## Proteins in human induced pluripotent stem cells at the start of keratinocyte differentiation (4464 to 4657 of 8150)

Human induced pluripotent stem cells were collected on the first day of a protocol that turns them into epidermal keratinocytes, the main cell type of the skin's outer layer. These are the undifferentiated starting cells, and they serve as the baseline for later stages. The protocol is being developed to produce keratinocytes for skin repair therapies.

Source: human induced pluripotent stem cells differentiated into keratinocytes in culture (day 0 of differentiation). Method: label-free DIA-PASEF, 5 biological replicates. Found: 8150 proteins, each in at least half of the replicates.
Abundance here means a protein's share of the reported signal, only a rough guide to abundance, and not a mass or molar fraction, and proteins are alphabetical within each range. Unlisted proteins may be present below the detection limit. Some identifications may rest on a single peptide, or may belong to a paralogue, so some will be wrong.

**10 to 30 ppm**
  ABCC1 Multidrug resistance-associated protein 1
  ACTN2 Alpha-actinin-2
  ACVR1 Activin receptor type-1
  AGPAT4 1-acyl-sn-glycerol-3-phosphate acyltransferase delta
  ALG6 Dolichyl pyrophosphate Man9GlcNAc2 alpha-1,3-glucosyltransferase
  ALG8 Dolichyl pyrophosphate Glc1Man9GlcNAc2 alpha-1,3-glucosyltransferase
  ARAP3 Arf-GAP with Rho-GAP domain, ANK repeat and PH domain-containing protein 3
  ARFGEF2 Brefeldin A-inhibited guanine nucleotide-exchange protein 2
  ARHGEF18 Rho guanine nucleotide exchange factor 18
  ARID4B AT-rich interactive domain-containing protein 4B
  ARL14EP ARL14 effector protein
  AVEN Cell death regulator Aven
  BAIAP2L1 BAR/IMD domain-containing adapter protein 2-like 1
  BAZ1A Bromodomain adjacent to zinc finger domain protein 1A
  BCR Breakpoint cluster region protein
  BCS1L Mitochondrial chaperone BCS1
  BNIP1 Vesicle transport protein SEC20
  BOD1L1 Biorientation of chromosomes in cell division protein 1-like 1
  BRCA1 Breast cancer type 1 susceptibility protein
  BRD1 Bromodomain-containing protein 1
  BRD9 Bromodomain-containing protein 9
  BUD13 BUD13 homolog
  CA14 Carbonic anhydrase 14
  CARD11 Caspase recruitment domain-containing protein 11
  CARNMT1 Carnosine N-methyltransferase
  CCDC59 Thyroid transcription factor 1-associated protein 26
  CCNL1 Cyclin-L1
  CCNYL1 Cyclin-Y-like protein 1
  CDA Cytidine deaminase
  CDCA2 Cell division cycle-associated protein 2
  CDCA5 Sororin
  CDK16 Cyclin-dependent kinase 16
  CEP170B Centrosomal protein of 170 kDa protein B
  CETN3 Centrin-3
  CGGBP1 CGG triplet repeat-binding protein 1
  CHD2 Chromodomain-helicase-DNA-binding protein 2
  CHRAC1 Chromatin accessibility complex protein 1
  CKAP2 Cytoskeleton-associated protein 2
  CLTCL1 Clathrin heavy chain 2
  CNOT6L CCR4-NOT transcription complex subunit 6-like
  COG3 Conserved oligomeric Golgi complex subunit 3
  CPPED1 Serine/threonine-protein phosphatase CPPED1
  CUTA Protein CutA
  DAPK1 Death-associated protein kinase 1
  DCP1B mRNA-decapping enzyme 1B
  DDX59 Probable ATP-dependent RNA helicase DDX59
  DEPDC1B DEP domain-containing protein 1B
  DNAAF11 Dynein axonemal assembly factor 11
  DNAJB12 DnaJ homolog subfamily B member 12
  DNAJC21 DnaJ homolog subfamily C member 21
  DNPH1 5-hydroxymethyl-dUMP N-hydrolase
  DPH5 Diphthine methyl ester synthase
  DPP7 Dipeptidyl peptidase 2
  DPYSL5 Dihydropyrimidinase-related protein 5
  DUS3L tRNA-dihydrouridine(47) synthase [NAD(P)(+)]-like
  ECT2 Protein ECT2
  ELP6 Elongator complex protein 6
  EOGT EGF domain-specific O-linked N-acetylglucosamine transferase
  EPHA2 Ephrin type-A receptor 2
  EPS8L2 Epidermal growth factor receptor kinase substrate 8-like protein 2
  FAM234A Protein FAM234A
  FAM86B2 Putative protein N-methyltransferase FAM86B2
  FBXO28 F-box only protein 28
  FKBP15 FK506-binding protein 15
  FLG Filaggrin
  FN3KRP Ketosamine-3-kinase
  FOXP1 Forkhead box protein P1
  GAL3ST1 Galactosylceramide sulfotransferase
  GFM2 Ribosome-releasing factor 2, mitochondrial
  GGA1 ADP-ribosylation factor-binding protein GGA1
  GNB4 Guanine nucleotide-binding protein subunit beta-4
  GORASP1 Golgi reassembly-stacking protein 1
  GPR107 Protein GPR107
  GSE1 Genetic suppressor element 1
  GTF2B Transcription initiation factor IIB
  GTF2E2 Transcription initiation factor IIE subunit beta
  GTF2H1 General transcription factor IIH subunit 1
  HAUS8 HAUS augmin-like complex subunit 8
  HIC2 Hypermethylated in cancer 2 protein
  HS1BP3 HCLS1-binding protein 3
  HSPG2 Basement membrane-specific heparan sulfate proteoglycan core protein
  IFT140 Intraflagellar transport protein 140 homolog
  INPP5K Inositol polyphosphate 5-phosphatase K
  INTS2 Integrator complex subunit 2
  INTS7 Integrator complex subunit 7
  INTS8 Integrator complex subunit 8
  KCMF1 E3 ubiquitin-protein ligase KCMF1
  KIF3B Kinesin-like protein KIF3B
  KRT7 Keratin, type II cytoskeletal 7
  LCMT2 tRNA wybutosine-synthesizing protein 4
  MAP4K3 Mitogen-activated protein kinase kinase kinase kinase 3
  MARCHF5 E3 ubiquitin-protein ligase MARCHF5
  ME1 NADP-dependent malic enzyme
  MIER1 Mesoderm induction early response protein 1
  MLLT10 Protein AF-10
  MMTAG2 Multiple myeloma tumor-associated protein 2
  MOCS3 Adenylyltransferase and sulfurtransferase MOCS3
  MPP2 MAGUK p55 subfamily member 2
  MRPL54 Large ribosomal subunit protein mL54
  MT1X Metallothionein-1X
  MTCL2 Microtubule cross-linking factor 2
  MTO1 5-taurinomethyluridine-[tRNA] synthase subunit MTO1, mitochondrial
  NANOS3 Nanos homolog 3
  NCAPG2 Condensin-2 complex subunit G2
  NCAPH2 Condensin-2 complex subunit H2
  NDUFS4 NADH dehydrogenase [ubiquinone] iron-sulfur protein 4, mitochondrial
  NLRX1 NLR family member X1
  NPAT Protein NPAT
  NPRL3 GATOR1 complex protein NPRL3
  NPTN Neuroplastin
  NSD2 Histone-lysine N-methyltransferase NSD2
  NSL1 Kinetochore-associated protein NSL1 homolog
  NSMCE4A Non-structural maintenance of chromosomes element 4 homolog A
  NUMBL Numb-like protein
  ODF2 Outer dense fiber protein 2
  PAPOLG Poly(A) polymerase gamma
  PAXIP1 PAX-interacting protein 1
  PAXX Protein PAXX
  PBK Lymphokine-activated killer T-cell-originated protein kinase
  PDRG1 p53 and DNA damage-regulated protein 1
  PFN3 Profilin-3
  PHACTR4 Phosphatase and actin regulator 4
  PKHD1L1 Fibrocystin-L
  PLEKHJ1 Pleckstrin homology domain-containing family J member 1
  POLR1D DNA-directed RNA polymerases I and III subunit RPAC2
  POLR1F DNA-directed RNA polymerase I subunit RPA43
  PRDM14 PR domain zinc finger protein 14
  PRTFDC1 Phosphoribosyltransferase domain-containing protein 1
  PTDSS2 Phosphatidylserine synthase 2
  PTGFRN Prostaglandin F2 receptor negative regulator
  PWWP2A PWWP domain-containing protein 2A
  R3HCC1 R3H and coiled-coil domain-containing protein 1
  RAB11FIP1 Rab11 family-interacting protein 1
  RAD18 E3 ubiquitin-protein ligase RAD18
  RALGAPA1 Ral GTPase-activating protein subunit alpha-1
  RBM23 Probable RNA-binding protein 23
  RBM7 RNA-binding protein 7
  RELA Transcription factor p65
  REXO4 RNA exonuclease 4
  RIGI Antiviral innate immune response receptor RIG-I
  RING1 E3 ubiquitin-protein ligase RING1
  RIOK3 Serine/threonine-protein kinase RIO3
  RNF126 E3 ubiquitin-protein ligase RNF126
  RPP25L Ribonuclease P protein subunit p25-like protein
  RTN4IP1 NAD(P)H oxidoreductase RTN4IP1, mitochondrial
  RWDD4 RWD domain-containing protein 4
  SARAF Store-operated calcium entry-associated regulatory factor
  SAT2 Thialysine N-epsilon-acetyltransferase
  SCUBE3 Signal peptide, CUB and EGF-like domain-containing protein 3
  SDF4 45 kDa calcium-binding protein
  SDHD Succinate dehydrogenase [ubiquinone] cytochrome b small subunit, mitochondrial
  SELENOW Selenoprotein W
  SERPINB12 Serpin B12
  SETD1A Histone-lysine N-methyltransferase SETD1A
  SLC12A9 Solute carrier family 12 member 9
  SLC30A7 Zinc transporter 7
  SLC35B4 Nucleotide sugar transporter SLC35B4
  SMG1 Serine/threonine-protein kinase SMG1
  SMG7 Nonsense-mediated mRNA decay factor SMG7
  SPEN Msx2-interacting protein
  STARD9 StAR-related lipid transfer protein 9
  STX12 Syntaxin-12
  SUOX Sulfite oxidase, mitochondrial
  TAF1C TATA box-binding protein-associated factor RNA polymerase I subunit C
  TAPBP Tapasin
  TBC1D22B TBC1 domain family member 22B
  TBC1D24 TBC1 domain family member 24
  TBC1D7 TBC1 domain family member 7
  TERF2 Telomeric repeat-binding factor 2
  TMEM14C Transmembrane protein 14C
  TMEM259 Membralin
  TNFAIP8 Tumor necrosis factor alpha-induced protein 8
  TP53BP2 Apoptosis-stimulating of p53 protein 2
  TRABD TraB domain-containing protein
  TTC19 Tetratricopeptide repeat protein 19, mitochondrial
  TTC21B Tetratricopeptide repeat protein 21B
  TTL Tubulin--tyrosine ligase
  TXNDC16 Thioredoxin domain-containing protein 16
  UACA Uveal autoantigen with coiled-coil domains and ankyrin repeats
  UBAP1 Ubiquitin-associated protein 1
  UBR2 E3 ubiquitin-protein ligase UBR2
  USP19 Ubiquitin carboxyl-terminal hydrolase 19
  USP25 Ubiquitin carboxyl-terminal hydrolase 25
  VPS13C Intermembrane lipid transfer protein VPS13C
  VPS28 Vacuolar protein sorting-associated protein 28 homolog
  VPS50 Syndetin
  WASH6P WAS protein family homolog 6
  XPNPEP3 Xaa-Pro aminopeptidase 3
  YES1 Tyrosine-protein kinase Yes
  YIPF5 Protein YIPF5
  ZC3H7A Zinc finger CCCH domain-containing protein 7A
  ZNF185 Zinc finger protein 185
  ZNF281 Zinc finger protein 281
  ZNF629 Zinc finger protein 629